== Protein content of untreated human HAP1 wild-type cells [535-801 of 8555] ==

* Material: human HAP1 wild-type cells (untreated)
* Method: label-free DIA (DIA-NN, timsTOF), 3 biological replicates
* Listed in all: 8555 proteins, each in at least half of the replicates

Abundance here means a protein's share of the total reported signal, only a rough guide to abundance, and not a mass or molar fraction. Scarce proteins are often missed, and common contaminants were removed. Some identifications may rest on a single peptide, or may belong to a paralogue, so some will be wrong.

535. GMP synthase [glutamine-hydrolyzing] (GMPS) [P49915] [0.036%]
536. Serine/arginine repetitive matrix protein 2 (SRRM2) [Q9UQ35] [0.036%]
537. Succinate dehydrogenase [ubiquinone] iron-sulfur subunit, mitochondrial (SDHB) [P21912] [0.036%]
538. Leucine--tRNA ligase, cytoplasmic (LARS1) [Q9P2J5] [0.036%]
539. Hsp90 co-chaperone Cdc37 (CDC37) [Q16543] [0.036%]
540. Rab GDP dissociation inhibitor alpha (GDI1) [P31150] [0.036%]
541. RNA cytidine acetyltransferase (NAT10) [Q9H0A0] [0.036%]
542. Farnesyl pyrophosphate synthase (FDPS) [P14324] [0.036%]
543. Proteasome subunit beta type-4 (PSMB4) [P28070] [0.036%]
544. Cell division control protein 42 homolog (CDC42) [P60953] [0.036%]
545. 26S proteasome non-ATPase regulatory subunit 4 (PSMD4) [P55036] [0.035%]
546. CUGBP Elav-like family member 1 (CELF1) [Q92879] [0.035%]
547. Trifunctional enzyme subunit beta, mitochondrial (HADHB) [P55084] [0.035%]
548. Aconitate hydratase, mitochondrial (ACO2) [Q99798] [0.035%]
549. SUMO-conjugating enzyme UBC9 (UBE2I) [P63279] [0.035%]
550. Cytoplasmic dynein 1 heavy chain 1 (DYNC1H1) [Q14204] [0.035%]
551. Mitochondrial import receptor subunit TOM40 homolog (TOMM40) [O96008] [0.035%]
552. Cysteine desulfurase (NFS1) [Q9Y697] [0.035%]
553. Bcl-2-associated transcription factor 1 (BCLAF1) [Q9NYF8] [0.035%]
554. Eukaryotic translation initiation factor 3 subunit G (EIF3G) [O75821] [0.035%]
555. 14-3-3 protein gamma (YWHAG) [P61981] [0.035%]
556. B-cell receptor-associated protein 31 (BCAP31) [P51572] [0.035%]
557. ATP-dependent 6-phosphofructokinase, platelet type (PFKP) [Q01813] [0.035%]
558. Hydroxymethylglutaryl-CoA synthase, cytoplasmic (HMGCS1) [Q01581] [0.035%]
559. High mobility group protein B2 (HMGB2) [P26583] [0.035%]
560. Enhancer of rudimentary homolog (ERH) [P84090] [0.035%]
561. Large ribosomal subunit protein eL39 (RPL39/RPL39P5) [P62891] [0.035%]
562. U2 snRNP-associated SURP motif-containing protein (U2SURP) [O15042] [0.034%]
563. ATP synthase peripheral stalk subunit OSCP, mitochondrial (ATP5PO) [P48047] [0.034%]
564. UV excision repair protein RAD23 homolog B (RAD23B) [P54727] [0.034%]
565. Transformer-2 protein homolog beta (TRA2B) [P62995] [0.034%]
566. Bifunctional methylenetetrahydrofolate dehydrogenase/cyclohydrolase, mitochondrial (MTHFD2) [P13995] [0.034%]
567. 26S proteasome regulatory subunit 6A (PSMC3) [P17980] [0.034%]
568. RNA-binding protein FXR1 (FXR1) [P51114] [0.034%]
569. Transportin-1 (TNPO1) [Q92973] [0.034%]
570. Electron transfer flavoprotein subunit beta (ETFB) [P38117] [0.034%]
571. Ezrin (EZR) [P15311] [0.034%]
572. Lymphokine-activated killer T-cell-originated protein kinase (PBK) [Q96KB5] [0.034%]
573. Alanine--tRNA ligase, cytoplasmic (AARS1) [P49588] [0.034%]
574. RNA-binding protein 4 (RBM4) [Q9BWF3] [0.034%]
575. Mitochondrial import inner membrane translocase subunit Tim13 (TIMM13) [Q9Y5L4] [0.034%]
576. Proteasome subunit beta type-1 (PSMB1) [P20618] [0.034%]
577. Small ubiquitin-related modifier 2 (SUMO2) [P61956] [0.034%]
578. Insulin-like growth factor 2 mRNA-binding protein 1 (IGF2BP1) [Q9NZI8] [0.034%]
579. Eukaryotic translation initiation factor 3 subunit D (EIF3D) [O15371] [0.034%]
580. Ribonucleoside-diphosphate reductase large subunit (RRM1) [P23921] [0.034%]
581. GTP-binding protein 4 (GTPBP4) [Q9BZE4] [0.033%]
582. Vacuolar protein sorting-associated protein 35 (VPS35) [Q96QK1] [0.033%]
583. Cytochrome c oxidase subunit NDUFA4 (NDUFA4) [O00483] [0.033%]
584. Protein CDV3 homolog (CDV3) [Q9UKY7] [0.033%]
585. Eukaryotic translation initiation factor 5B (EIF5B) [O60841] [0.033%]
586. Plectin (PLEC) [Q15149] [0.033%]
587. Transcription factor BTF3 (BTF3) [P20290] [0.033%]
588. NEDD8-conjugating enzyme Ubc12 (UBE2M) [P61081] [0.033%]
589. Heterogeneous nuclear ribonucleoprotein U-like protein 2 (HNRNPUL2) [Q1KMD3] [0.033%]
590. 26S proteasome non-ATPase regulatory subunit 2 (PSMD2) [Q13200] [0.033%]
591. Apoptosis-inducing factor 1, mitochondrial (AIFM1) [O95831] [0.033%]
592. FACT complex subunit SPT16 (SUPT16H) [Q9Y5B9] [0.033%]
593. Transferrin receptor protein 1 (TFRC) [P02786] [0.033%]
594. Small ribosomal subunit protein eS24 (RPS24) [P62847] [0.033%]
595. Methionine adenosyltransferase 2 subunit beta (MAT2B) [Q9NZL9] [0.033%]
596. Programmed cell death protein 5 (PDCD5) [O14737] [0.033%]
597. Complement component 1 Q subcomponent-binding protein, mitochondrial (C1QBP) [Q07021] [0.033%]
598. Chromodomain-helicase-DNA-binding protein 4 (CHD4) [Q14839] [0.032%]
599. Myb-binding protein 1A (MYBBP1A) [Q9BQG0] [0.032%]
600. Guanine nucleotide-binding protein G(I)/G(S)/G(T) subunit beta-1 (GNB1) [P62873] [0.032%]
601. Ubiquitin-conjugating enzyme E2 S (UBE2S) [Q16763] [0.032%]
602. Lamin-B2 (LMNB2) [Q03252] [0.032%]
603. Histone deacetylase complex subunit SAP18 (SAP18) [O00422] [0.032%]
604. Eukaryotic translation initiation factor 3 subunit L (EIF3L) [Q9Y262] [0.032%]
605. Protein SGT1 homolog (SUGT1) [Q9Y2Z0] [0.032%]
606. Pre-mRNA-processing factor 6 (PRPF6) [O94906] [0.032%]
607. Ran-specific GTPase-activating protein (RANBP1) [P43487] [0.032%]
608. Serine/threonine-protein phosphatase 2A catalytic subunit alpha isoform (PPP2CA) [P67775] [0.032%]
609. S-phase kinase-associated protein 1 (SKP1) [P63208] [0.032%]
610. RNA-binding Raly-like protein (RALYL) [Q86SE5] [0.032%]
611. Large proline-rich protein BAG6 (BAG6) [P46379] [0.032%]
612. Proteasomal ubiquitin receptor ADRM1 (ADRM1) [Q16186] [0.031%]
613. H/ACA ribonucleoprotein complex subunit DKC1 (DKC1) [O60832] [0.031%]
614. Coatomer subunit beta (COPB1) [P53618] [0.031%]
615. AP-2 complex subunit beta (AP2B1) [P63010] [0.031%]
616. High mobility group protein HMG-I/HMG-Y (HMGA1) [P17096] [0.031%]
617. Ubiquitin carboxyl-terminal hydrolase 14 (USP14) [P54578] [0.031%]
618. ATP-dependent RNA helicase DDX18 (DDX18) [Q9NVP1] [0.031%]
619. N-alpha-acetyltransferase 10 (NAA10) [P41227] [0.031%]
620. Cold shock domain-containing protein E1 (CSDE1) [O75534] [0.031%]
621. Myosin light polypeptide 6 (MYL6) [P60660] [0.031%]
622. Cytochrome c (CYCS) [P99999] [0.031%]
623. Dolichyl-diphosphooligosaccharide--protein glycosyltransferase subunit DAD1 (DAD1) [P61803] [0.031%]
624. Nucleolar and coiled-body phosphoprotein 1 (NOLC1) [Q14978] [0.031%]
625. NAD(P)H dehydrogenase [quinone] 1 (NQO1) [P15559] [0.031%]
626. Proteasome subunit alpha type-2 (PSMA2) [P25787] [0.031%]
627. Spectrin beta chain, non-erythrocytic 1 (SPTBN1) [Q01082] [0.031%]
628. Protein TFG (TFG) [Q92734] [0.031%]
629. RNA-binding protein 8A (RBM8A) [Q9Y5S9] [0.031%]
630. CAAX prenyl protease 1 homolog (ZMPSTE24) [O75844] [0.031%]
631. AP-1 complex subunit beta-1 (AP1B1) [Q10567] [0.031%]
632. Proteasome subunit beta type-3 (PSMB3) [P49720] [0.03%]
633. Ubiquitin-conjugating enzyme E2 D3 (UBE2D3) [P61077] [0.03%]
634. Glycine--tRNA ligase (GARS1) [P41250] [0.03%]
635. Microtubule-associated protein 1B (MAP1B) [P46821] [0.03%]
636. Actin-related protein 2 (ACTR2) [P61160] [0.03%]
637. Spectrin alpha chain, non-erythrocytic 1 (SPTAN1) [Q13813] [0.03%]
638. ATP-binding cassette sub-family E member 1 (ABCE1) [P61221] [0.03%]
639. Proteasome subunit alpha type-3 (PSMA3) [P25788] [0.03%]
640. Tubulin-specific chaperone A (TBCA) [O75347] [0.03%]
641. MYG1 exonuclease (MYG1) [Q9HB07] [0.03%]
642. 26S proteasome regulatory subunit 4 (PSMC1) [P62191] [0.03%]
643. Jupiter microtubule associated homolog 2 (JPT2) [Q9H910] [0.03%]
644. Biliverdin reductase A (BLVRA) [P53004] [0.03%]
645. Signal peptidase complex catalytic subunit SEC11A (SEC11A) [P67812] [0.03%]
646. Guanine nucleotide-binding protein G(I)/G(S)/G(T) subunit beta-2 (GNB2) [P62879] [0.03%]
647. Dihydropyrimidinase-related protein 1 (CRMP1) [Q14194] [0.03%]
648. Nucleoporin Nup43 (NUP43) [Q8NFH3] [0.03%]
649. Arginine--tRNA ligase, cytoplasmic (RARS1) [P54136] [0.03%]
650. Phosphatidylinositol-3-phosphatase SAC1 (SACM1L) [Q9NTJ5] [0.03%]
651. Cofilin-2 (CFL2) [Q9Y281] [0.03%]
652. 3-beta-hydroxysteroid-Delta(8),Delta(7)-isomerase (EBP) [Q15125] [0.03%]
653. Synaptic vesicle membrane protein VAT-1 homolog (VAT1) [Q99536] [0.03%]
654. High mobility group protein B3 (HMGB3) [O15347] [0.03%]
655. Peroxiredoxin-5, mitochondrial (PRDX5) [P30044] [0.03%]
656. Ubiquitin-conjugating enzyme E2 E2 (UBE2E2) [Q96LR5] [0.03%]
657. Adenylyl cyclase-associated protein 1 (CAP1) [Q01518] [0.03%]
658. 7-dehydrocholesterol reductase (DHCR7) [Q9UBM7] [0.03%]
659. PC4 and SFRS1-interacting protein (PSIP1) [O75475] [0.03%]
660. Protein enabled homolog (ENAH) [Q8N8S7] [0.03%]
661. Importin subunit alpha-4 (KPNA3) [O00505] [0.03%]
662. RNA-binding protein with serine-rich domain 1 (RNPS1) [Q15287] [0.029%]
663. Tryptophan--tRNA ligase, cytoplasmic (WARS1) [P23381] [0.029%]
664. Cyclin-dependent kinase 1 (CDK1) [P06493] [0.029%]
665. Translation machinery-associated protein 7 (TMA7) [Q9Y2S6] [0.029%]
666. Pre-mRNA-processing factor 19 (PRPF19) [Q9UMS4] [0.029%]
667. BolA-like protein 2 (BOLA2) [Q9H3K6] [0.029%]
668. Stalled ribosome sensor GCN1 (GCN1) [Q92616] [0.029%]
669. Peptidyl-prolyl cis-trans isomerase H (PPIH) [O43447] [0.029%]
670. Serine/threonine-protein phosphatase PP1-alpha catalytic subunit (PPP1CA) [P62136] [0.029%]
671. Glutaredoxin-3 (GLRX3) [O76003] [0.029%]
672. Hyaluronan mediated motility receptor (HMMR) [O75330] [0.029%]
673. Glutamate dehydrogenase 1, mitochondrial (GLUD1) [P00367] [0.029%]
674. Tropomyosin alpha-3 chain (TPM3) [P06753] [0.029%]
675. Electrogenic aspartate/glutamate antiporter SLC25A13, mitochondrial (SLC25A13) [Q9UJS0] [0.029%]
676. Protein transport protein Sec23A (SEC23A) [Q15436] [0.029%]
677. Fatty acid-binding protein 5 (FABP5) [Q01469] [0.029%]
678. Mitochondrial carrier homolog 2 (MTCH2) [Q9Y6C9] [0.029%]
679. Vacuolar protein sorting-associated protein 29 (VPS29) [Q9UBQ0] [0.029%]
680. Lupus La protein (SSB) [P05455] [0.029%]
681. Small ribosomal subunit protein eS26 (RPS26) [P62854] [0.029%]
682. Ras-related protein Rab-1B (RAB1B) [Q9H0U4] [0.029%]
683. Polyadenylate-binding protein 2 (PABPN1) [Q86U42] [0.029%]
684. Cleavage and polyadenylation specificity factor subunit 3 (CPSF3) [Q9UKF6] [0.029%]
685. ATP synthase F(0) complex subunit f, mitochondrial (ATP5MF) [P56134] [0.029%]
686. N-terminal Xaa-Pro-Lys N-methyltransferase 1 (NTMT1) [Q9BV86] [0.029%]
687. Bleomycin hydrolase (BLMH) [Q13867] [0.029%]
688. Mitochondrial antiviral-signaling protein (MAVS) [Q7Z434] [0.029%]
689. Vesicle-associated membrane protein-associated protein A (VAPA) [Q9P0L0] [0.028%]
690. Insulin-degrading enzyme (IDE) [P14735] [0.028%]
691. Ornithine aminotransferase, mitochondrial (OAT) [P04181] [0.028%]
692. 26S proteasome non-ATPase regulatory subunit 12 (PSMD12) [O00232] [0.028%]
693. Vacuolar protein sorting-associated protein 26A (VPS26A) [O75436] [0.028%]
694. Pyruvate dehydrogenase E1 component subunit beta, mitochondrial (PDHB) [P11177] [0.028%]
695. Tubulin--tyrosine ligase-like protein 12 (TTLL12) [Q14166] [0.028%]
696. ADP-ribosylation factor 4 (ARF4) [P18085] [0.028%]
697. Transcription elongation factor A protein 1 (TCEA1) [P23193] [0.028%]
698. Ras-related protein Rap-1A (RAP1A) [P62834] [0.028%]
699. 28S rRNA (cytosine(4447)-C(5))-methyltransferase (NOP2) [P46087] [0.028%]
700. Nuclear transport factor 2 (NUTF2) [P61970] [0.028%]
701. Cystathionine gamma-lyase (CTH) [P32929] [0.028%]
702. Hydroxyacyl-coenzyme A dehydrogenase, mitochondrial (HADH) [Q16836] [0.028%]
703. Ataxin-10 (ATXN10) [Q9UBB4] [0.028%]
704. Cleavage and polyadenylation specificity factor subunit 6 (CPSF6) [Q16630] [0.028%]
705. Brain acid soluble protein 1 (BASP1) [P80723] [0.028%]
706. Actin, gamma-enteric smooth muscle (ACTG2) [P63267] [0.028%]
707. Ubiquitin carboxyl-terminal hydrolase 7 (USP7) [Q93009] [0.028%]
708. Small nuclear ribonucleoprotein F (SNRPF) [P62306] [0.028%]
709. Centromere protein V-like protein 1 (CENPVL1/CENPVL3/CENPVL2) [A0A0U1RR11] [0.028%]
710. NAD(P) transhydrogenase, mitochondrial (NNT) [Q13423] [0.028%]
711. Proteasome subunit beta type-7 (PSMB7) [Q99436] [0.028%]
712. Nuclear pore complex protein Nup50 (NUP50) [Q9UKX7] [0.028%]
713. Sorcin (SRI) [P30626] [0.027%]
714. eIF5-mimic protein 1 (BZW2) [Q9Y6E2] [0.027%]
715. Transcription elongation regulator 1 (TCERG1) [O14776] [0.027%]
716. Protein arginine N-methyltransferase 1 (PRMT1) [Q99873] [0.027%]
717. 26S proteasome non-ATPase regulatory subunit 6 (PSMD6) [Q15008] [0.027%]
718. Aspartate aminotransferase, cytoplasmic (GOT1) [P17174] [0.027%]
719. DNA repair nuclease/redox regulator APEX1 (APEX1) [P27695] [0.027%]
720. Mitogen-activated protein kinase kinase kinase 2 (MAP3K2) [Q9Y2U5] [0.027%]
721. Glutathione peroxidase 1 (GPX1) [P07203] [0.027%]
722. Leukotriene A-4 hydrolase (LTA4H) [P09960] [0.027%]
723. U6 snRNA-associated Sm-like protein LSm4 (LSM4) [Q9Y4Z0] [0.027%]
724. DnaJ homolog subfamily A member 1 (DNAJA1) [P31689] [0.027%]
725. Signal peptide peptidase (HM13) [Q8TCT9] [0.027%]
726. Chloride intracellular channel protein 4 (CLIC4) [Q9Y696] [0.027%]
727. Cytochrome c oxidase subunit 2 (MT-CO2) [P00403] [0.027%]
728. Endophilin-A2 (SH3GL1) [Q99961] [0.027%]
729. Aminoacyl tRNA synthase complex-interacting multifunctional protein 1 (AIMP1) [Q12904] [0.027%]
730. Serine/threonine-protein phosphatase 2A activator (PTPA) [Q15257] [0.027%]
731. Ribosomal L1 domain-containing protein 1 (RSL1D1) [O76021] [0.027%]
732. Tensin-3 (TNS3) [Q68CZ2] [0.027%]
733. Very-long-chain (3R)-3-hydroxyacyl-CoA dehydratase 3 (HACD3) [Q9P035] [0.027%]
734. Dihydrolipoyllysine-residue acetyltransferase component of pyruvate dehydrogenase complex, mitochondrial (DLAT) [P10515] [0.027%]
735. U1 small nuclear ribonucleoprotein A (SNRPA) [P09012] [0.027%]
736. Proteasome subunit beta type-5 (PSMB5) [P28074] [0.027%]
737. Putative RNA-binding protein Luc7-like 2 (LUC7L2) [Q9Y383] [0.027%]
738. Eukaryotic translation initiation factor 2 subunit 1 (EIF2S1) [P05198] [0.027%]
739. Tubulin-folding cofactor B (TBCB) [Q99426] [0.027%]
740. Isocitrate dehydrogenase [NAD] subunit beta, mitochondrial (IDH3B) [O43837] [0.027%]
741. Protein FAM98B (FAM98B) [Q52LJ0] [0.027%]
742. Copine-3 (CPNE3) [O75131] [0.027%]
743. Tubulin beta-6 chain (TUBB6) [Q9BUF5] [0.027%]
744. Nucleoside diphosphate kinase A (NME1) [P15531] [0.026%]
745. Septin-11 (SEPTIN11) [Q9NVA2] [0.026%]
746. SUMO-activating enzyme subunit 2 (UBA2) [Q9UBT2] [0.026%]
747. Cleavage and polyadenylation specificity factor subunit 5 (NUDT21) [O43809] [0.026%]
748. Eukaryotic translation initiation factor 5 (EIF5) [P55010] [0.026%]
749. Glutamine--fructose-6-phosphate aminotransferase [isomerizing] 1 (GFPT1) [Q06210] [0.026%]
750. Chromobox protein homolog 3 (CBX3) [Q13185] [0.026%]
751. Dihydrofolate reductase (DHFR) [P00374] [0.026%]
752. mRNA turnover protein 4 homolog (MRTO4) [Q9UKD2] [0.026%]
753. Annexin A1 (ANXA1) [P04083] [0.026%]
754. 6-phosphogluconolactonase (PGLS) [O95336] [0.026%]
755. Cathepsin D (CTSD) [P07339] [0.026%]
756. Pescadillo homolog (PES1) [O00541] [0.026%]
757. Nuclear pore complex protein Nup93 (NUP93) [Q8N1F7] [0.026%]
758. L-aminoadipate-semialdehyde dehydrogenase-phosphopantetheinyl transferase (AASDHPPT) [Q9NRN7] [0.026%]
759. Nucleosome assembly protein 1-like 4 (NAP1L4) [Q99733] [0.026%]
760. H/ACA ribonucleoprotein complex subunit 1 (GAR1) [Q9NY12] [0.026%]
761. Cytosolic non-specific dipeptidase (CNDP2) [Q96KP4] [0.026%]
762. Cell division cycle 5-like protein (CDC5L) [Q99459] [0.026%]
763. Enoyl-CoA delta isomerase 1, mitochondrial (ECI1) [P42126] [0.026%]
764. Histone H1.10 (H1-10) [Q92522] [0.026%]
765. Proteasome activator complex subunit 1 (PSME1) [Q06323] [0.026%]
766. Clustered mitochondria protein homolog (CLUH) [O75153] [0.026%]
767. Myosin light chain kinase family member 4 (MYLK4) [Q86YV6] [0.026%]
768. SWI/SNF complex subunit SMARCC1 (SMARCC1) [Q92922] [0.026%]
769. dCTP pyrophosphatase 1 (DCTPP1) [Q9H773] [0.026%]
770. Small ribosomal subunit protein mS34 (MRPS34) [P82930] [0.026%]
771. Ran GTPase-activating protein 1 (RANGAP1) [P46060] [0.026%]
772. Very-long-chain enoyl-CoA reductase (TECR) [Q9NZ01] [0.026%]
773. U6 snRNA-associated Sm-like protein LSm8 (LSM8) [O95777] [0.026%]
774. Aldo-keto reductase family 1 member B1 (AKR1B1) [P15121] [0.026%]
775. Ubiquitin thioesterase OTUB1 (OTUB1) [Q96FW1] [0.026%]
776. Branched-chain-amino-acid aminotransferase, cytosolic (BCAT1) [P54687] [0.026%]
777. Insulin-like growth factor 2 mRNA-binding protein 3 (IGF2BP3) [O00425] [0.026%]
778. Flap endonuclease 1 (FEN1) [P39748] [0.026%]
779. Translocon-associated protein subunit delta (SSR4) [P51571] [0.026%]
780. U6 snRNA-associated Sm-like protein LSm6 (LSM6) [P62312] [0.026%]
781. Talin-1 (TLN1) [Q9Y490] [0.025%]
782. N-alpha-acetyltransferase 15, NatA auxiliary subunit (NAA15) [Q9BXJ9] [0.025%]
783. Protein phosphatase 1G (PPM1G) [O15355] [0.025%]
784. Glycine cleavage system H protein, mitochondrial (GCSH) [P23434] [0.025%]
785. 26S proteasome regulatory subunit 6B (PSMC4) [P43686] [0.025%]
786. Splicing factor 3B subunit 1 (SF3B1) [O75533] [0.025%]
787. Serpin H1 (SERPINH1) [P50454] [0.025%]
788. Caspase-6 (CASP6) [P55212] [0.025%]
789. GrpE protein homolog 1, mitochondrial (GRPEL1) [Q9HAV7] [0.025%]
790. Myosin-10 (MYH10) [P35580] [0.025%]
791. Superoxide dismutase [Mn], mitochondrial (SOD2) [P04179] [0.025%]
792. Transcription factor SOX-2 (SOX2) [P48431] [0.025%]
793. U5 small nuclear ribonucleoprotein 40 kDa protein (SNRNP40) [Q96DI7] [0.025%]
794. Calponin-2 (CNN2) [Q99439] [0.025%]
795. Dihydrolipoyllysine-residue succinyltransferase component of 2-oxoglutarate dehydrogenase complex, mitochondrial (DLST) [P36957] [0.025%]
796. Splicing factor 3A subunit 3 (SF3A3) [Q12874] [0.025%]
797. Plastin-3 (PLS3) [P13797] [0.025%]
798. La-related protein 1 (LARP1) [Q6PKG0] [0.025%]
799. Calumenin (CALU) [O43852] [0.025%]
800. Peroxisomal multifunctional enzyme type 2 (HSD17B4) [P51659] [0.025%]
801. Translocon-associated protein subunit alpha (SSR1) [P43307] [0.025%]